**Protein suppressor of underreplication (SuUR), Drosophila melanogaster**

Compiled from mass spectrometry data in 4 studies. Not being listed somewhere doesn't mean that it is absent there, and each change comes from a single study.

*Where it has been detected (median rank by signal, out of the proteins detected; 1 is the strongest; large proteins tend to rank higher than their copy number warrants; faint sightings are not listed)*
prepupa: #2500 of 6900 (1 study)

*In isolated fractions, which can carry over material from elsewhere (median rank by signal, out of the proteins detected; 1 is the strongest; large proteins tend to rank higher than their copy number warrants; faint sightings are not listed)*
embryo, nuclear matrix: #330 of 1300 (1 study)

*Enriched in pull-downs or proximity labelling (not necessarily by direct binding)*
meta-loop anchor L34_A39 DNA vs control DNA pull-down, in DNA pull-downs of in vitro assembled chromatin from Drosophila melanogaster embryo extract incubated with adult head nuclear extract: 2.1-fold (n=3)

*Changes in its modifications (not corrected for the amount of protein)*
K452 SUMOylation (diGly remnant on lysine) (Q9VTE2): 6xHis-SUMO-TR pull-down vs wild-type control pull-down, in ovaries of adult Drosophila melanogaster, Ni-affinity purified and K-GG enriched: quantified only in His-SUMO (n=3)
K513 SUMOylation (diGly remnant on lysine) (Q9VTE2): 6xHis-SUMO-TR pull-down vs wild-type control pull-down, in ovaries of adult Drosophila melanogaster, Ni-affinity purified and K-GG enriched: quantified only in His-SUMO (n=3)
K744 SUMOylation (diGly remnant on lysine) (Q9VTE2): 6xHis-SUMO-TR pull-down vs wild-type control pull-down, in ovaries of adult Drosophila melanogaster, Ni-affinity purified and K-GG enriched: quantified only in His-SUMO (n=3)